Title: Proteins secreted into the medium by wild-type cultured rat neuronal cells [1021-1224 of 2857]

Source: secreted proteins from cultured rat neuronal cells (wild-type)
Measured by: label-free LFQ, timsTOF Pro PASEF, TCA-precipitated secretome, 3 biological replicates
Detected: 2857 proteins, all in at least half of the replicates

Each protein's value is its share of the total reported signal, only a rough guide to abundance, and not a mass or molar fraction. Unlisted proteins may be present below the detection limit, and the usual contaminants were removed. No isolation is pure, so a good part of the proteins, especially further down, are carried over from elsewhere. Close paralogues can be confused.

Rank,Symbol,Protein id,Name,Amount (%),Usual location
1021,Sulf2,Q32KJ3,Extracellular sulfatase,0.016,
1022,Skic8,Q4V7A0,Superkiller complex protein 8,0.016,nucleus and cytoplasm
1023,Sez6,F1MA42,Seizure related 6 homolog,0.016,
1024,Psmd11,F1LMZ8,26S proteasome non-ATPase regulatory subunit 11,0.016,nucleus and cytoplasm
1025,Ckap5,F1M949,Cytoskeleton-associated protein 5,0.016,
1026,Gusb,P06760,Beta-glucuronidase,0.016,lysosome
1027,Stk26,F1LXV3,non-specific serine/threonine protein kinase,0.016,
1028,Negr1,Q9Z0J8,Neuronal growth regulator 1,0.016,cell membrane
1029,Coro7,O35828,Coronin-7,0.016,Golgi and cytoplasmic vesicle
1030,Gdap1l1,B4F774,Ganglioside-induced differentiation-associated protein 1-like 1,0.016,
1031,Acss2,G3V9U0,Propionate--CoA ligase,0.016,
1032,Ddx6,D3ZD73,Probable ATP-dependent RNA helicase DDX6,0.016,
1033,Acp1,P41498,Low molecular weight phosphotyrosine protein phosphatase,0.016,cytoplasm
1034,Metap2,P38062,Methionine aminopeptidase 2,0.016,cytoplasm
1035,Pus7,D4ADZ9,Pseudouridylate synthase 7 homolog,0.015,
1036,Atox1,Q9WUC4,Copper transport protein ATOX1,0.015,
1037,Gps1,P97834,COP9 signalosome complex subunit 1,0.015,cytoplasm and nucleus
1038,Myadm,Q6VBQ5,Myeloid-associated differentiation marker,0.015,membrane
1039,Sri,B0BNJ1,LOC683667 protein,0.015,
1040,Capns1,Q64537,Calpain small subunit 1,0.015,cytoplasm and cell membrane
1041,Dnaja1,P63036,DnaJ homolog subfamily A member 1,0.015,membrane and cytoplasm
1042,Hagh,O35952,"Hydroxyacylglutathione hydrolase, mitochondrial",0.015,mitochondrion and cytoplasm
1043,Nectin2,Q5FVC5,Nectin cell adhesion molecule 2,0.015,
1044,Tbcd,F1M1D5,Tubulin-specific chaperone D,0.015,
1045,Kyat1,Q08415,Kynurenine--oxoglutarate transaminase 1,0.015,cytoplasm and cytosol
1046,Nudt15,D3ZKQ0,,0.015,
1047,Pin1,B0BNL2,Peptidyl-prolyl cis-trans isomerase,0.015,
1048,Nudt21,Q4KM65,Cleavage and polyadenylation specificity factor subunit 5,0.015,nucleus and cytoplasm
1049,Smap1,M0RC57,Small ArfGAP 1,0.015,
1050,Nudt14,D4A1D4,Uridine diphosphate glucose pyrophosphatase NUDT14,0.015,
1051,Cops5,Q4KM69,COP9 signalosome complex subunit 5,0.015,
1052,Tbca,Q6PEC1,Tubulin-specific chaperone A,0.015,cytoplasm and cytoskeleton
1053,Kif5b,Q2PQA9,Kinesin-1 heavy chain,0.015,cytoplasm and cytoskeleton
1054,Dnaja2,O35824,DnaJ homolog subfamily A member 2,0.015,membrane
1055,Cul5,Q9JJ31,Cullin-5,0.015,nucleus
1056,Cd151,Q9QZA6,CD151 antigen,0.015,cell membrane
1057,Hnrnpf,Q794E4,Heterogeneous nuclear ribonucleoprotein F,0.015,nucleus and nucleoplasm
1058,Eipr1,Q5PPK9,EARP and GARP complex-interacting protein 1,0.015,Golgi
1059,Luc7l2,B2RYP6,RNA-binding protein Luc7-like,0.015,
1060,Nedd4,Q62940,E3 ubiquitin-protein ligase NEDD4,0.015,cytoplasm and nucleus
1061,Hspb8,Q9EPX0,Heat shock protein beta-8,0.015,cytoplasm and nucleus
1062,Rpl27,P61354,Large ribosomal subunit protein eL27,0.015,cytoplasm and cytosol
1063,Nans,B1WC26,N-acetylneuraminate-9-phosphate synthase,0.015,
1064,Arpc1a,Q99PD4,Actin-related protein 2/3 complex subunit 1A,0.015,cytoplasm and cytoskeleton
1065,Bin1,O08839,Myc box-dependent-interacting protein 1,0.015,nucleus and cytoplasm
1066,Lsm4,D4A2C6,,0.015,
1067,Ube2z,Q3B7D1,Ubiquitin-conjugating enzyme E2 Z,0.015,cytoplasm and nucleus
1068,Trim25,D4A9N5,E3 ubiquitin/ISG15 ligase TRIM25,0.015,
1069,Cd276,Q7TPB4,CD276 antigen,0.015,membrane
1070,Pdxk,O35331,Pyridoxal kinase,0.015,cytoplasm and cytosol
1071,Ube2m,D3ZNQ6,,0.015,
1072,Elavl2,Q8CH84,ELAV-like protein 2,0.015,
1073,Ganab,D3ZAN3,Glucosidase II alpha subunit,0.015,
1074,Smarcc2,D4A510,"SWI/SNF related, matrix associated, actin dependent regulator of chromatin, subfamily c, member 2",0.015,
1075,Chordc1,D4A4T9,Cysteine and histidine-rich domain-containing protein 1,0.015,
1076,Anp32e,Q5XIE0,Acidic leucine-rich nuclear phosphoprotein 32 family member E,0.015,cytoplasm and nucleus
1077,Atrn,Q99J86,Attractin,0.015,cell membrane and secreted
1078,Leo1,Q641X2,RNA polymerase-associated protein LEO1,0.015,nucleus
1079,Apip,D3ZUI1,Methylthioribulose-1-phosphate dehydratase,0.015,
1080,Tfg,Q6AYR1,"RCG52996, isoform CRA_a",0.015,
1081,Dctn1,P28023,Dynactin subunit 1,0.015,cytoplasm and cytoskeleton
1082,Mars1,D3Z941,"Methionine--tRNA ligase, cytoplasmic",0.015,
1083,Extl2,B1WC59,Exostosin-like 2,0.015,
1084,Ntrk1,P35739,High affinity nerve growth factor receptor,0.015,cell membrane and early endosome membrane
1085,Vta1,A0A096MKH2,Vesicle trafficking 1,0.015,
1086,Naa25,Q6QI44,"N-alpha-acetyltransferase 25, NatB auxiliary subunit",0.014,cytoplasm
1087,Rac3,M0R5T4,Rac family small GTPase 3,0.014,
1088,Unc5b,O08722,Netrin receptor UNC5B,0.014,cell membrane and membrane raft
1089,Nudc,Q63525,Nuclear migration protein nudC,0.014,cytoplasm and cytoskeleton
1090,Matr3,P43244,Matrin-3,0.014,nucleus
1091,Plaa,P54319,Phospholipase A-2-activating protein,0.014,nucleus and cytoplasm
1092,Ppp2r5a,D3ZDI7,Serine/threonine-protein phosphatase 2A 56 kDa regulatory subunit,0.014,
1093,Dcps,Q8K4F7,m7GpppX diphosphatase,0.014,cytoplasm and nucleus
1094,Adprh,Q02589,ADP-ribosylhydrolase ARH1,0.014,
1095,Alk,F1LRZ0,Tyrosine-protein kinase receptor,0.014,
1096,Dbi,P11030,Acyl-CoA-binding protein,0.014,endoplasmic reticulum and Golgi
1097,LOC686860,D3ZNA5,,0.014,
1098,Fstl3,Q99PW7,Follistatin-related protein 3,0.014,secreted and nucleus
1099,Tpd52,A0A0G2K865,Tumor protein D52,0.014,
1100,Ampd2,Q02356,AMP deaminase 2,0.014,
1101,Lin7a,Q9Z250,Protein lin-7 homolog A,0.014,cell membrane and basolateral cell membrane
1102,Rtcb,Q6AYT3,RNA-splicing ligase RtcB homolog,0.014,nucleus and cytoplasm
1103,Nrdc,P47245,Nardilysin,0.014,mitochondrion and cell projection
1104,Sephs1,D3ZFY0,"Selenide, water dikinase 1",0.014,
1105,Gspt1,Q6AYD5,G1 to S phase transition 1,0.014,
1106,Angpt2,O35462,Angiopoietin-2,0.014,secreted
1107,Crk,Q63768,Adapter molecule crk,0.014,cytoplasm and cell membrane
1108,Usp9x,A0A0G2K2C7,Ubiquitin carboxyl-terminal hydrolase,0.014,
1109,Mpped2,B1WBP0,Metallophosphoesterase MPPED2,0.014,
1110,Sema5a,D3ZTD8,Semaphorin-5A,0.014,membrane
1111,Psmc2,Q63347,26S proteasome regulatory subunit 7,0.014,cytoplasm
1112,Dld,Q6P6R2,"Dihydrolipoyl dehydrogenase, mitochondrial",0.014,mitochondrion and nucleus
1113,Fkbp4,Q9QVC8,Peptidyl-prolyl cis-trans isomerase FKBP4,0.014,cytoplasm and cytosol
1114,Arrdc1,B0BNL6,Arrestin domain-containing protein 1,0.014,cell membrane
1115,Cdon,O35158,Cell adhesion molecule-related/down-regulated by oncogenes,0.014,cell membrane
1116,Rps24,P62850,Small ribosomal subunit protein eS24,0.014,cytoplasm and nucleus
1117,Wdr5,Q498M4,WD repeat-containing protein 5,0.014,nucleus
1118,Nt5c3b,Q6AYP7,7-methylguanosine phosphate-specific 5'-nucleotidase,0.014,cytoplasm
1119,Flot2,Q9Z2S9,Flotillin-2,0.014,membrane and endosome
1120,Prmt5,D4A0E8,Protein arginine N-methyltransferase 5,0.014,
1121,Dynlrb1,P62628,Dynein light chain roadblock-type 1,0.014,cytoplasm and cytoskeleton
1122,Rpl34,P11250,Large ribosomal subunit protein eL34,0.014,cytoplasm and cytosol
1123,Ca11,Q811X3,Carbonic anhydrase-related protein 11,0.014,
1124,Vps52,O55166,Vacuolar protein sorting-associated protein 52 homolog,0.014,Golgi and endosome membrane
1125,Parp1,P27008,Poly [ADP-ribose] polymerase 1,0.014,chromosome and nucleus
1126,Gorasp2,Q9R064,Golgi reassembly-stacking protein 2,0.014,Golgi and endoplasmic reticulum
1127,Psmc5,P62198,26S proteasome regulatory subunit 8,0.014,cytoplasm and nucleus
1128,S100a5,P63083,Protein S100-A5,0.014,
1129,Appl1,D3ZWA8,"Adaptor protein, phosphotyrosine interacting with PH domain and leucine zipper 1",0.014,
1130,Atp6v1g1,B2GUV5,V-type proton ATPase subunit G,0.014,
1131,Mat2a,P18298,S-adenosylmethionine synthase isoform type-2,0.014,
1132,Rrp9,B0BND5,U3 small nucleolar RNA-interacting protein 2,0.014,
1133,Hnrnpul2,D4ABT8,Heterogeneous nuclear ribonucleoprotein U-like 2,0.014,
1134,Mapk8ip3,E9PSK7,C-Jun-amino-terminal kinase-interacting protein 3,0.014,cytoplasm and Golgi
1135,Snx6,B5DEY8,Sorting nexin,0.014,
1136,Llgl2,B2GV09,LLGL scribble cell polarity complex component 2,0.014,
1137,Slc39a6,Q4V887,Zinc transporter ZIP6,0.014,cell membrane and cell projection
1138,Eif2s2,Q6P685,,0.014,
1139,Lrrc57,Q5FVI3,Leucine-rich repeat-containing protein 57,0.014,membrane
1140,Ubqln2,D4AA63,Ubiquilin 2,0.014,
1141,Hgs,Q9JJ50,Hepatocyte growth factor-regulated tyrosine kinase substrate,0.014,cytoplasm and early endosome membrane
1142,Ppme1,Q4FZT2,Protein phosphatase methylesterase 1,0.014,
1143,Snrpd2,B5DES0,Small nuclear ribonucleoprotein Sm D2,0.014,
1144,Atp6v1e1,Q6PCU2,V-type proton ATPase subunit E 1,0.014,apical cell membrane and cytoplasmic vesicle
1145,Klhdc4,D3ZU48,Kelch domain containing 4,0.013,
1146,Strn3,P58405,Striatin-3,0.013,cytoplasm and membrane
1147,Pgp,D3ZDK7,Glycerol-3-phosphate phosphatase,0.013,
1148,Slc44a1,Q8VII6,Choline transporter-like protein 1,0.013,cell membrane and mitochondrion
1149,Eif4g1,D3ZU13,Eukaryotic translation initiation factor 4 gamma 1,0.013,
1150,Cttn,Q66HL2,Src substrate cortactin,0.013,cytoplasm and cytoskeleton
1151,Ubfd1,Q3MIF1,Ubiquitin domain-containing protein UBFD1,0.013,
1152,Ppil1,Q4KLI4,Peptidyl-prolyl cis-trans isomerase,0.013,
1153,Psmc4,Q63570,26S proteasome regulatory subunit 6B,0.013,cytoplasm and nucleus
1154,Ankfy1,D4A1J6,Rabankyrin-5,0.013,
1155,A0A140TAA1,A0A140TAA1,,0.013,
1156,Pgk2,Q5XIV1,Phosphoglycerate kinase,0.013,
1157,Tuba4a,Q5XIF6,Tubulin alpha-4A chain,0.013,cytoplasm and cytoskeleton
1158,Coro1a,Q91ZN1,Coronin-1A,0.013,cytoplasm and cytoskeleton
1159,Galk1,Q5RKH2,Galactokinase,0.013,
1160,Ass1,P09034,Argininosuccinate synthase,0.013,cytoplasm and cytosol
1161,Ddx5,Q6AYI1,Probable ATP-dependent RNA helicase DDX5,0.013,
1162,Sltm,A0A0G2K904,SAFB-like transcription modulator,0.013,
1163,Stmn2,P21818,Stathmin-2,0.013,cytoplasm and perinuclear region
1164,Csnk2a1,P19139,Casein kinase II subunit alpha,0.013,nucleus
1165,Ruvbl2,Q4QQS4,RuvB-like helicase,0.013,
1166,Bag3,Q5U2U8,,0.013,
1167,Ranbp3,M0R5Q3,RAN binding protein 3,0.013,
1168,Uso1,P41542,General vesicular transport factor p115,0.013,cytoplasm and cytosol
1169,Hnrnpr,Q566E4,Heterogeneous nuclear ribonucleoprotein Q,0.013,
1170,Slc25a4,Q05962,ADP/ATP translocase 1,0.013,mitochondrion and membrane
1171,Lancl1,Q9QX69,Glutathione S-transferase LANCL1,0.013,cytoplasm and cell membrane
1172,Atp6v0a1,P25286,V-type proton ATPase 116 kDa subunit a 1,0.013,cytoplasmic vesicle and clathrin-coated vesicle membrane
1173,Cpe,P15087,Carboxypeptidase E,0.013,cytoplasmic vesicle and secretory vesicle
1174,Notch2,Q9QW30,Neurogenic locus notch homolog protein 2,0.013,cell membrane and nucleus
1175,Cul3,B5DF89,Cullin-3,0.013,nucleus and Golgi
1176,Gmds,Q3MHS7,"GDP-mannose 4,6 dehydratase",0.013,
1177,Add3,Q62847,Gamma-adducin,0.013,cytoplasm and cytoskeleton
1178,Lman2,B0BNG3,Lman2 protein,0.013,
1179,Mpi,Q68FX1,Mannose-6-phosphate isomerase,0.013,cytoplasm
1180,Adam15,Q9QYV0,Disintegrin and metalloproteinase domain-containing protein 15,0.013,endomembrane system and cell junction
1181,Sfr1,Q6TXG9,Swi5-dependent recombination DNA repair protein 1 homolog,0.013,nucleus
1182,Rab3c,P62824,Ras-related protein Rab-3C,0.013,cell membrane
1183,Ecm1,Q62894,Extracellular matrix protein 1,0.013,secreted and extracellular space
1184,Ythdf1,Q4V8J6,YTH domain-containing family protein,0.013,
1185,Cops6,D3ZI16,COP9 signalosome complex subunit 6,0.013,
1186,Ruvbl1,P60123,RuvB-like 1,0.013,nucleus and nucleoplasm
1187,Dst,D3ZC56,Dystonin,0.013,
1188,Sh3glb1,Q6AYE2,Endophilin-B1,0.013,cytoplasm and Golgi
1189,Vps13c,D4A4K4,Vacuolar protein sorting 13 homolog C,0.013,
1190,Skp1,Q6PEC4,S-phase kinase-associated protein 1,0.013,
1191,Myh14,F1LNF0,Myosin heavy chain 14,0.013,
1192,Hk1,P05708,Hexokinase-1,0.013,mitochondrion and cytoplasm
1193,Psmd14,Q4V8E2,,0.013,
1194,Sirt5,Q68FX9,"NAD-dependent protein deacylase sirtuin-5, mitochondrial",0.013,mitochondrion and cytoplasm
1195,Impact,Q5GFD9,Protein IMPACT,0.013,cytoplasm
1196,Tubb6,Q4QQV0,,0.013,
1197,Hexb,Q6AXR4,Beta-hexosaminidase subunit beta,0.013,lysosome and cytoplasmic vesicle
1198,Gstm5,Q9Z1B2,Glutathione S-transferase Mu 5,0.013,cytoplasm
1199,Eif4h,Q5XI72,Eukaryotic translation initiation factor 4H,0.013,cytoplasm and perinuclear region
1200,Klc1,P37285,Kinesin light chain 1,0.013,cell projection and growth cone
1201,Get3,G3V9T7,ATPase Get3,0.013,cytoplasm and endoplasmic reticulum
1202,Cadm4,Q1WIM1,Cell adhesion molecule 4,0.012,membrane
1203,Csnk1g3/Csnk1g2,Q62763,Casein kinase I isoform gamma-3,0.012,cytoplasm
1204,Cyfip2,A0A0G2JT63,Cytoplasmic FMR1-interacting protein,0.012,
1205,Sart3,D3ZAS8,"Spliceosome associated factor 3, U4/U6 recycling protein",0.012,
1206,Ifitm2,Q9R175,Interferon induced transmembrane protein 3,0.012,
1207,Clic4,Q9Z0W7,Chloride intracellular channel protein 4,0.012,cytoplasm and cytoskeleton
1208,Rhob,P62747,Rho-related GTP-binding protein RhoB,0.012,late endosome membrane and cell membrane
1209,Ndrg4,Q9Z2L9,Protein NDRG4,0.012,cytoplasm and cytosol
1210,Pak2,Q64303,Serine/threonine-protein kinase PAK 2,0.012,cytoplasm and nucleus
1211,Map4k4,A0A0G2K7W4,non-specific serine/threonine protein kinase,0.012,
1212,Uchl3,Q91Y78,Ubiquitin carboxyl-terminal hydrolase isozyme L3,0.012,cytoplasm
1213,Sec24c,A0A0G2JZF0,"SEC24 homolog C, COPII coat complex component",0.012,
1214,Rpl36,P39032,Large ribosomal subunit protein eL36,0.012,cytoplasm and cytosol
1215,Echdc1,Q6AYG5,Ethylmalonyl-CoA decarboxylase,0.012,cytoplasm and cytosol
1216,Arhgef1,Q9Z1I6,Rho guanine nucleotide exchange factor 1,0.012,cytoplasm and membrane
1217,Eif3k,A0A0G2JU77,Eukaryotic translation initiation factor 3 subunit K,0.012,
1218,Cad,D4A8A0,Multifunctional protein CAD,0.012,
1219,Serinc5,Q63175,Serine incorporator 5,0.012,cell membrane
1220,Nolc1,P41777,Nucleolar and coiled-body phosphoprotein 1,0.012,cytoplasm and nucleus
1221,Ppfia3,Q91Z79,Liprin-alpha-3,0.012,cytoplasm and cytoplasmic vesicle
1222,Septin6,B5DFG5,Septin,0.012,
1223,Zfp207,Q498C9,"RCG33491, isoform CRA_b",0.012,
1224,Fuca1,P17164,Tissue alpha-L-fucosidase,0.012,lysosome